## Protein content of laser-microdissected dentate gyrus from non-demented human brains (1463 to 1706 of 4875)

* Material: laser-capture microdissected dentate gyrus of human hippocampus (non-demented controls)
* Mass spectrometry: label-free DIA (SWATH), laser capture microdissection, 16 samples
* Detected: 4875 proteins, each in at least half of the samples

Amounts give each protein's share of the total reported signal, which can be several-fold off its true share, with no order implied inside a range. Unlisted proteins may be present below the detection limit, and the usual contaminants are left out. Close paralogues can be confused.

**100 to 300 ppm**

| gene name | accession | protein name |
| --- | --- | --- |
| ACADSB | P45954 | Short/branched chain specific acyl-CoA dehydrogenase, mitochondrial |
| ACOT9 | Q9Y305 | Acyl-coenzyme A thioesterase 9, mitochondrial |
| ACSL3 | O95573 | Fatty acid CoA ligase Acsl3 |
| ANKS1B | Q7Z6G8 | Ankyrin repeat and sterile alpha motif domain-containing protein 1B |
| AP1M1 | Q9BXS5 | AP-1 complex subunit mu-1 |
| APEH | P13798 | Acylamino-acid-releasing enzyme |
| APPL1 | Q9UKG1 | DCC-interacting protein 13-alpha |
| APRT | P07741 | Adenine phosphoribosyltransferase |
| ARFGEF3 | Q5TH69 | Brefeldin A-inhibited guanine nucleotide-exchange protein 3 |
| C11orf68 | Q9H3H3 | UPF0696 protein C11orf68 |
| CAMLG | P49069 | Guided entry of tail-anchored proteins factor CAMLG |
| CCAR1 | Q8IX12 | Cell division cycle and apoptosis regulator protein 1 |
| CLINT1 | Q14677 | Clathrin interactor 1 |
| COL4A1 | P02462 | Collagen alpha-1(IV) chain |
| COPS3 | Q9UNS2 | COP9 signalosome complex subunit 3 |
| COPS5 | Q92905 | COP9 signalosome complex subunit 5 |
| CRACDL | Q6NV74 | CRACD-like protein |
| CYFIP1 | Q7L576 | Cytoplasmic FMR1-interacting protein 1 |
| DKK3 | Q9UBP4 | Dickkopf-related protein 3 |
| DLG4 | P78352 | Disks large homolog 4 |
| DNAJA3 | Q96EY1 | DnaJ homolog subfamily A member 3, mitochondrial |
| EIF3M | Q7L2H7 | Eukaryotic translation initiation factor 3 subunit M |
| EIF4G1 | Q04637 | Eukaryotic translation initiation factor 4 gamma 1 |
| ERLEC1 | Q96DZ1 | Endoplasmic reticulum lectin 1 |
| ERLIN2 | O94905 | Erlin-2 |
| FAH | P16930 | Fumarylacetoacetase |
| FBXL16 | Q8N461 | F-box/LRR-repeat protein 16 |
| FGA | P02671 | Fibrinogen alpha chain |
| FLOT2 | Q14254 | Flotillin-2 |
| FUCA1 | P04066 | Tissue alpha-L-fucosidase |
| GFUS | Q13630 | GDP-L-fucose synthase |
| GGH | Q92820 | Gamma-glutamyl hydrolase |
| GIT1 | Q9Y2X7 | ARF GTPase-activating protein GIT1 |
| GSDME | O60443 | Gasdermin-E |
| GSK3B | P49841 | Glycogen synthase kinase-3 beta |
| HAPLN2 | Q9GZV7 | Hyaluronan and proteoglycan link protein 2 |
| HBD | P02042 | Hemoglobin subunit delta |
| HPX | P02790 | Hemopexin |
| HSDL2 | Q6YN16 | Hydroxysteroid dehydrogenase-like protein 2 |
| HSP90AB4P | Q58FF6 | Putative heat shock protein HSP 90-beta 4 |
| IDH1 | O75874 | Isocitrate dehydrogenase [NADP] cytoplasmic |
| IK | Q13123 | Protein Red |
| ISOC1 | Q96CN7 | Isochorismatase domain-containing protein 1 |
| KIF1A | Q12756 | Kinesin-like protein KIF1A |
| KRAS | P01116 | GTPase KRas |
| LLGL1 | Q15334 | Lethal(2) giant larvae protein homolog 1 |
| LMAN2L | Q9H0V9 | VIP36-like protein |
| LRRC57 | Q8N9N7 | Leucine-rich repeat-containing protein 57 |
| MACF1 | Q9UPN3 | Microtubule-actin cross-linking factor 1, isoforms 1/2/3/4/5 |
| MAP1S | Q66K74 | Microtubule-associated protein 1S |
| MAP6 | Q96JE9 | Microtubule-associated protein 6 |
| MOGS | Q13724 | Mannosyl-oligosaccharide glucosidase |
| MRTFB | Q9ULH7 | Myocardin-related transcription factor B |
| MTX2 | O75431 | Metaxin-2 |
| NEFH | P12036 | Neurofilament heavy polypeptide |
| NISCH | Q9Y2I1 | Nischarin |
| NOLC1 | Q14978 | Nucleolar and coiled-body phosphoprotein 1 |
| NUP155 | O75694 | Nuclear pore complex protein Nup155 |
| OGFRL1 | Q5TC84 | Opioid growth factor receptor-like protein 1 |
| PBXIP1 | Q96AQ6 | Pre-B-cell leukemia transcription factor-interacting protein 1 |
| PCLO | Q9Y6V0 | Protein piccolo |
| PDE1A | P54750 | Dual specificity calcium/calmodulin-dependent 3',5'-cyclic nucleotide phosphodiesterase 1A |
| PDK2 | Q15119 | [Pyruvate dehydrogenase (acetyl-transferring)] kinase isozyme 2, mitochondrial |
| PHIP | Q8WWQ0 | PH-interacting protein |
| PLSCR4 | Q9NRQ2 | Phospholipid scramblase 4 |
| PPP2R2A | P63151 | Serine/threonine-protein phosphatase 2A 55 kDa regulatory subunit B alpha isoform |
| PSMB3 | P49720 | Proteasome subunit beta type-3 |
| PSMF1 | Q92530 | Proteasome inhibitor PI31 subunit |
| PTPRA | P18433 | Receptor-type tyrosine-protein phosphatase alpha |
| PURG | Q9UJV8 | Purine-rich element-binding protein gamma |
| RAB6B | Q9NRW1 | Ras-related protein Rab-6B |
| RALYL | Q86SE5 | RNA-binding Raly-like protein |
| RCC2 | Q9P258 | Protein RCC2 |
| RCN1 | Q15293 | Reticulocalbin-1 |
| RDX | P35241 | Radixin |
| RMDN3 | Q96TC7 | Regulator of microtubule dynamics protein 3 |
| SEC24C | P53992 | Protein transport protein Sec24C |
| SERBP1 | Q8NC51 | SERPINE1 mRNA-binding protein 1 |
| SF3A2 | Q15428 | Splicing factor 3A subunit 2 |
| SGTA | O43765 | Small glutamine-rich tetratricopeptide repeat-containing protein alpha |
| SLC25A25 | Q6KCM7 | Mitochondrial adenyl nucleotide antiporter SLC25A25 |
| SMAP1 | Q8IYB5 | Stromal membrane-associated protein 1 |
| SNRNP40 | Q96DI7 | U5 small nuclear ribonucleoprotein 40 kDa protein |
| SRP14 | P37108 | Signal recognition particle 14 kDa protein |
| SRPRB | Q9Y5M8 | Signal recognition particle receptor subunit beta |
| SSX2IP | Q9Y2D8 | Afadin- and alpha-actinin-binding protein |
| STOML2 | Q9UJZ1 | Stomatin-like protein 2, mitochondrial |
| TARS1 | P26639 | Threonine--tRNA ligase 1, cytoplasmic |
| TIAL1 | Q01085 | Nucleolysin TIAR |
| TLN2 | Q9Y4G6 | Talin-2 |
| TMEM43 | Q9BTV4 | Transmembrane protein 43 |
| TNPO2 | O14787 | Transportin-2 |
| TOLLIP | Q9H0E2 | Toll-interacting protein |
| TOP1 | P11387 | DNA topoisomerase 1 |
| VPS45 | Q9NRW7 | Vacuolar protein sorting-associated protein 45 |
| WASL | O00401 | Actin nucleation-promoting factor WASL |
| XPNPEP1 | Q9NQW7 | Xaa-Pro aminopeptidase 1 |
| XPO7 | Q9UIA9 | Exportin-7 |
| XPOT | O43592 | Exportin-T |

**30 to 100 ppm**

| symbol | accession | name |
| --- | --- | --- |
| AAK1 | Q2M2I8 | AP2-associated protein kinase 1 |
| AASDHPPT | Q9NRN7 | L-aminoadipate-semialdehyde dehydrogenase-phosphopantetheinyl transferase |
| ABHD16A | O95870 | Phosphatidylserine lipase ABHD16A |
| ACAT2 | Q9BWD1 | Acetyl-CoA acetyltransferase, cytosolic |
| ACO1 | P21399 | Cytoplasmic aconitate hydratase |
| ACSL4 | O60488 | Long-chain-fatty-acid--CoA ligase 4 |
| ACTL6B | O94805 | Actin-like protein 6B |
| ADK | P55263 | Adenosine kinase |
| AGPAT1 | Q99943 | 1-acyl-sn-glycerol-3-phosphate acyltransferase alpha |
| APOA1 | P02647 | Apolipoprotein A-I |
| ASS1 | P00966 | Argininosuccinate synthase |
| ATG7 | O95352 | Ubiquitin-like modifier-activating enzyme ATG7 |
| ATP2B3 | Q16720 | Plasma membrane calcium-transporting ATPase 3 |
| BCR | P11274 | Breakpoint cluster region protein |
| C2CD2L | O14523 | Phospholipid transfer protein C2CD2L |
| C3 | P01024 | Complement C3 |
| CAMK4 | Q16566 | Calcium/calmodulin-dependent protein kinase type IV |
| CAMKK1 | Q8N5S9 | Calcium/calmodulin-dependent protein kinase kinase 1 |
| CBX5 | P45973 | Chromobox protein homolog 5 |
| CCDC177 | Q9NQR7 | Coiled-coil domain-containing protein 177 |
| CNOT1 | A5YKK6 | CCR4-NOT transcription complex subunit 1 |
| COASY | Q13057 | Bifunctional coenzyme A synthase |
| COX7A2 | P14406 | Cytochrome c oxidase subunit 7A2, mitochondrial |
| CSNK1D/CSNK1E | P48730 | Casein kinase I isoform delta |
| CUL2 | Q13617 | Cullin-2 |
| CUL4A/CUL4B | Q13619 | Cullin-4A |
| DBT | P11182 | Lipoamide acyltransferase component of branched-chain alpha-keto acid dehydrogenase complex, mitochondrial |
| DCTN4 | Q9UJW0 | Dynactin subunit 4 |
| DDX19A | Q9NUU7 | ATP-dependent RNA helicase DDX19A |
| DGKA | P23743 | Diacylglycerol kinase alpha |
| DIRAS1 | O95057 | GTP-binding protein Di-Ras1 |
| DLG3 | Q92796 | Disks large homolog 3 |
| DNAJC3 | Q13217 | DnaJ homolog subfamily C member 3 |
| DOC2A | Q14183 | Double C2-like domain-containing protein alpha |
| DRG1 | Q9Y295 | Developmentally-regulated GTP-binding protein 1 |
| ECPAS | Q5VYK3 | Proteasome adapter and scaffold protein ECM29 |
| EDC4 | Q6P2E9 | Enhancer of mRNA-decapping protein 4 |
| EIF3I | Q13347 | Eukaryotic translation initiation factor 3 subunit I |
| EIF4G2 | P78344 | Eukaryotic translation initiation factor 4 gamma 2 |
| EIF5B | O60841 | Eukaryotic translation initiation factor 5B |
| EPS15L1 | Q9UBC2 | Epidermal growth factor receptor substrate 15-like 1 |
| FAF2 | Q96CS3 | FAS-associated factor 2 |
| FAM120B | Q96EK7 | Constitutive coactivator of peroxisome proliferator-activated receptor gamma |
| FARP1 | Q9Y4F1 | FERM, ARHGEF and pleckstrin domain-containing protein 1 |
| FDFT1 | P37268 | Squalene synthase |
| FKBP5 | Q13451 | Peptidyl-prolyl cis-trans isomerase FKBP5 |
| FXR1 | P51114 | RNA-binding protein FXR1 |
| FXR2 | P51116 | RNA-binding protein FXR2 |
| GAA | P10253 | Lysosomal alpha-glucosidase |
| GABBR2 | O75899 | Gamma-aminobutyric acid type B receptor subunit 2 |
| GBA1 | P04062 | Lysosomal acid glucosylceramidase |
| GDAP1L1 | Q96MZ0 | Ganglioside-induced differentiation-associated protein 1-like 1 |
| GLUD2 | P49448 | Glutamate dehydrogenase 2, mitochondrial |
| GLYR1 | Q49A26 | Cytokine-like nuclear factor N-PAC |
| GNB5 | O14775 | Guanine nucleotide-binding protein subunit beta-5 |
| GSPT1/GSPT2 | P15170 | Eukaryotic peptide chain release factor GTP-binding subunit ERF3A |
| HDAC2 | Q92769 | Histone deacetylase 2 |
| HDLBP | Q00341 | Vigilin |
| HIBCH | Q6NVY1 | 3-hydroxyisobutyryl-CoA hydrolase, mitochondrial |
| HNMT | P50135 | Histamine N-methyltransferase |
| HSPA12B | Q96MM6 | Heat shock 70 kDa protein 12B |
| IARS2 | Q9NSE4 | Isoleucine--tRNA ligase, mitochondrial |
| IBA57 | Q5T440 | Iron-sulfur cluster assembly factor IBA57, mitochondrial |
| IQSEC1 | Q6DN90 | IQ motif and SEC7 domain-containing protein 1 |
| ITSN1 | Q15811 | Intersectin-1 |
| KBTBD6 | Q86V97 | Kelch repeat and BTB domain-containing protein 6 |
| KCTD4 | Q8WVF5 | BTB/POZ domain-containing protein KCTD4 |
| KLC1 | Q07866 | Kinesin light chain 1 |
| KTN1 | Q86UP2 | Kinectin |
| L1CAM | P32004 | Neural cell adhesion molecule L1 |
| LAMTOR3 | Q9UHA4 | Ragulator complex protein LAMTOR3 |
| LEMD3 | Q9Y2U8 | Inner nuclear membrane protein Man1 |
| LPCAT4 | Q643R3 | Lysophospholipid acyltransferase LPCAT4 |
| LRBA/NBEA | P50851 | Lipopolysaccharide-responsive and beige-like anchor protein |
| MCU | Q8NE86 | Calcium uniporter protein, mitochondrial |
| MFN2 | O95140 | Mitofusin-2 |
| MINK1 | Q8N4C8 | Misshapen-like kinase 1 |
| MT-ND4 | P03905 | NADH-ubiquinone oxidoreductase chain 4 |
| MTA1 | Q13330 | Metastasis-associated protein MTA1 |
| MYL12B/MYL12A/MYL9 | O14950 | Myosin regulatory light chain 12B |
| NAV1 | Q8NEY1 | Neuron navigator 1 |
| NCALD | P61601 | Neurocalcin-delta |
| NCBP1 | Q09161 | Nuclear cap-binding protein subunit 1 |
| NCK2 | O43639 | Cytoplasmic protein NCK2 |
| NDUFC2 | O95298 | NADH dehydrogenase [ubiquinone] 1 subunit C2 |
| NELL2 | Q99435 | Protein kinase C-binding protein NELL2 |
| NFIX | Q14938 | Nuclear factor 1 X-type |
| NIT1 | Q86X76 | Deaminated glutathione amidase |
| NTRK2 | Q16620 | BDNF/NT-3 growth factors receptor |
| NUP107 | P57740 | Nuclear pore complex protein Nup107 |
| NUP133 | Q8WUM0 | Nuclear pore complex protein Nup133 |
| OSBPL8 | Q9BZF1 | Oxysterol-binding protein-related protein 8 |
| PAK2 | Q13177 | Serine/threonine-protein kinase PAK 2 |
| PALM2AKAP2 | Q9Y2D5 | PALM2-AKAP2 fusion protein |
| PEF1 | Q9UBV8 | Peflin |
| PEX5L | Q8IYB4 | PEX5-related protein |
| PIGK | Q92643 | GPI-anchor transamidase |
| PNPLA6 | Q8IY17 | Patatin-like phospholipase domain-containing protein 6 |
| POMGNT2 | Q8NAT1 | Protein O-linked-mannose beta-1,4-N-acetylglucosaminyltransferase 2 |
| PPP5C | P53041 | Serine/threonine-protein phosphatase 5 |
| PRDX4 | Q13162 | Peroxiredoxin-4 |
| PREP | P48147 | Prolyl endopeptidase |
| PRPF40A | O75400 | Pre-mRNA-processing factor 40 homolog A |
| PTPN23 | Q9H3S7 | Tyrosine-protein phosphatase non-receptor type 23 |
| PURB | Q96QR8 | Transcriptional regulator protein Pur-beta |
| RAB4B | P61018 | Ras-related protein Rab-4B |
| RBM12B | Q8IXT5 | RNA-binding protein 12B |
| RBM17 | Q96I25 | Splicing factor 45 |
| RFX3 | P48380 | Transcription factor RFX3 |
| RHOT1 | Q8IXI2 | Mitochondrial Rho GTPase 1 |
| RIN1 | Q13671 | Ras and Rab interactor 1 |
| RNMT | O43148 | mRNA cap guanine-N(7) methyltransferase |
| RNPEP | Q9H4A4 | Aminopeptidase B |
| RO60 | P10155 | RNA-binding protein RO60 |
| RPS21 | P63220 | Small ribosomal subunit protein eS21 |
| SAE1 | Q9UBE0 | SUMO-activating enzyme subunit 1 |
| SAFB2 | Q14151 | Scaffold attachment factor B2 |
| SARS2 | Q9NP81 | Serine--tRNA ligase, mitochondrial |
| SHMT2 | P34897 | Serine hydroxymethyltransferase, mitochondrial |
| SKIC8 | Q9GZS3 | Superkiller complex protein 8 |
| SLC32A1 | Q9H598 | Vesicular inhibitory amino acid transporter |
| SMARCC2 | Q8TAQ2 | SWI/SNF complex subunit SMARCC2 |
| SNRPB/SNRPN | P14678 | Small nuclear ribonucleoprotein-associated proteins B and B' |
| SNX2 | O60749 | Sorting nexin-2 |
| SRRM2 | Q9UQ35 | Serine/arginine repetitive matrix protein 2 |
| STK32C | Q86UX6 | Serine/threonine-protein kinase 32C |
| STOM | P27105 | Stomatin |
| STT3B | Q8TCJ2 | Dolichyl-diphosphooligosaccharide--protein glycosyltransferase subunit STT3B |
| STUB1 | Q9UNE7 | E3 ubiquitin-protein ligase CHIP |
| STX8 | Q9UNK0 | Syntaxin-8 |
| SUN2 | Q9UH99 | SUN domain-containing protein 2 |
| TBCD | Q9BTW9 | Tubulin-specific chaperone D |
| TP53I11 | O14683 | Tumor protein p53-inducible protein 11 |
| TRIM3 | O75382 | Tripartite motif-containing protein 3 |
| TTLL12 | Q14166 | Tubulin--tyrosine ligase-like protein 12 |
| TUSC3 | Q13454 | Dolichyl-diphosphooligosaccharide--protein glycosyltransferase subunit TUSC3 |
| UBQLN1 | Q9UMX0 | Ubiquilin-1 |
| UQCR10 | Q9UDW1 | Cytochrome b-c1 complex subunit 9 |
| USP12/USP46 | O75317 | Ubiquitin carboxyl-terminal hydrolase 12 |
| USP9Y/USP9X | O00507 | Ubiquitin carboxyl-terminal hydrolase 9Y |
| VBP1 | P61758 | Prefoldin subunit 3 |
| VPS29 | Q9UBQ0 | Vacuolar protein sorting-associated protein 29 |
| VPS51 | Q9UID3 | Vacuolar protein sorting-associated protein 51 homolog |
| WDR13 | Q9H1Z4 | WD repeat-containing protein 13 |
| WDR37 | Q9Y2I8 | WD repeat-containing protein 37 |